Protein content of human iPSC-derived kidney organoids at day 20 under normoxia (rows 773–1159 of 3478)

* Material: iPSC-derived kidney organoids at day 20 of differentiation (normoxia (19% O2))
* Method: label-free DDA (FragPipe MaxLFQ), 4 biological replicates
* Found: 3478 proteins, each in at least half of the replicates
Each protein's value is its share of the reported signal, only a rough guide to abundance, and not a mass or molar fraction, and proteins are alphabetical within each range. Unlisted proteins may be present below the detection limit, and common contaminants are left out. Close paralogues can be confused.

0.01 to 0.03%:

* AARS1
* ACAT1
* ACO1
* ACOT13
* ACTL6A
* ACTN1
* ACTR1B
* ACTR2
* ACY1
* ADAR
* ADD1
* AHSA1
* AIMP1
* AIMP2
* AK1
* AKR7A2
* ALDH4A1
* ALDH6A1
* ALDH9A1
* ANXA7
* APEH
* APRT
* ARF4
* ARFGEF1
* ARHGAP1
* ARL6IP5
* ARPC2
* ARPC3
* ARPP19
* ATP5IF1
* ATP5MG
* ATP6V1B2
* ATP6V1G1
* BAX
* BCAS2
* BIN1
* BOLA2
* BUB3
* C8orf33
* CADM1
* CAMK2D
* CAPN1
* CARM1
* CCDC124
* CCS
* CD276
* CD81
* CDC5L
* CENPV
* CFDP1
* CHCHD2
* CHCHD3
* CHD3
* CHD4
* CHKB
* CHLSN
* CHMP4B
* CHMP5
* CIAPIN1
* CISD2
* CLEC18B
* COL2A1
* COL4A1
* COL5A2
* COMT
* COPS4
* COPS5
* COPS7B
* COPS8
* COPZ1
* CORO1B
* CORO1C
* COX5B
* CPPED1
* CRYM
* CSNK2B
* CSRP1
* CTNNB1
* CTNND1
* CTSL
* CWC15
* CYB5R3
* CYRIB
* DCAF7
* DDOST
* DDX21
* DDX3X
* DECR1
* DENR
* DNAJC8
* DNAJC9
* DNM1
* DNPH1
* DPP4
* DPYSL3
* DR1
* DRAP1
* DTYMK
* DUT
* EBP
* ECH1
* EFTUD2
* EIF2B3
* EIF2S3
* EIF3A
* EIF3B
* EIF3G
* EIF3I
* EIF4B
* EIF4EBP2
* EIF4G1
* EIF5
* EIF6
* ELOC
* EML4
* ENSA
* ENY2
* EPB41L2
* EPRS1
* ERP44
* FAHD1
* FAM162A
* FAM3C
* FAM50A
* FBN1
* FEN1
* FLOT1
* FUBP3
* G3BP2
* G6PD
* GARS1
* GATAD2B
* GCSH
* GDI1
* GLRX
* GLRX3
* GLRX5
* GMFB
* GMPS
* GNB2
* GPN1
* GPX1
* GSTM1
* GTF2B
* HADH
* HARS1
* HCFC1
* HDAC1
* HEBP1
* HECTD1
* HEXB
* HINT2
* HMGN5
* HSDL2
* HSPH1
* ILK
* IMPDH2
* IPO5
* IQGAP1
* IRF2BP2
* IRF2BPL
* ITPA
* JPT1
* KARS1
* LAMA5
* LAP3
* LETM1
* LGMN
* LMAN2
* LRBA
* LSM6
* LSM7
* LTA4H
* LUC7L2
* LYPLA1
* LYPLA2
* LZIC
* MACROD1
* MAGED2
* MAN2A2
* MAT2B
* MCM2
* MCM3
* MCM4
* MCM7
* MDK
* METAP1
* MFAP2
* MIX23
* MLEC
* MPST
* MSH2
* MSI2
* MTAP
* MTDH
* MYG1
* MYL1
* MYO1C
* MYO6
* NAGA
* NCBP1
* NDUFA4
* NDUFA5
* NDUFAB1
* NDUFB1
* NDUFS3
* NDUFS8
* NDUFV2
* NIF3L1
* NOSIP
* NUDC
* NUDT4
* NUDT5
* NUP50
* OLA1
* OXSR1
* P4HA1
* PABPC4
* PAFAH1B1
* PALM
* PCBD1
* PCYT1A
* PDCD5
* PDCD6
* PDCD6IP
* PDHB
* PDLIM1
* PDXK
* PELP1
* PFAS
* PFDN1
* PFDN4
* PFDN5
* PFDN6
* PFKL
* PFKM
* PHF5A
* PIN1
* PLCD1
* PLD3
* PLOD1
* PLOD2
* POLR2M
* PON2
* PPA2
* PPID
* PPL
* PPM1G
* PPP1CA
* PPP1R7
* PPP2R2A
* PRKAR1A
* PRKRA
* PRPF40A
* PRPF6
* PRR14L
* PRRC2A
* PRRX1
* PSIP1
* PSMB4
* PSMB5
* PSMB6
* PSMC1
* PSMC2
* PSMC4
* PSMC5
* PSMD10
* PSMD12
* PSMD3
* PSMD6
* PSME3
* PTK7
* PTPA
* PXDN
* PYGB
* PYM1
* QARS1
* RAB14
* RAB3GAP2
* RAB5C
* RAE1
* RAP1B
* RBBP7
* RBFOX2
* RBM25
* RBMS3
* RBPMS
* RDX
* RFX3
* RNF126
* RO60
* RPA1
* RPA2
* RPA3
* RPE
* RPL21
* RPL28
* RPL32
* RPL34
* RPN2
* RPS23
* S100A1
* S100A10
* SAR1A
* SARS1
* SART3
* SCAF4
* SCARB2
* SDHA
* SEC13
* SEC61G
* SELENBP1
* SF3A2
* SH3GL1
* SHMT2
* SLC1A5
* SLIRP
* SMARCA4
* SMARCC1
* SMARCC2
* SMARCE1
* SMC1A
* SMNDC1
* SMS
* SNAP23
* SNCA
* SND1
* SNRPB2
* SNTB1
* SORD
* SPAST
* SRRM1
* SRSF11
* SSR4
* STRAP
* STX7
* SUCLG1
* SUGT1
* TAF15
* TARS1
* TAX1BP3
* TBCB
* TBL3
* TCERG1
* TFAM
* THUMPD1
* THY1
* TIMM8A
* TKFC
* TMED10
* TMED9
* TNC
* TNPO1
* TOR1AIP1
* TPP1
* TPPP3
* TRMT112
* TSN
* TUBA1C
* TUBB4A
* TXN2
* TXNDC12
* TXNRD1
* U2SURP
* UBAP2L
* UBE2K
* UBE2M
* UBTF
* UQCR10
* UQCRH
* UROD
* USP14
* VAMP2
* VARS1
* VBP1
* VDAC3
* VPS26B
* VPS35
* WARS1
* XPNPEP1
* XPO5
* YAP1
* YARS1
* ZNF326
* ZNF428
* ZNF638
* ZRANB2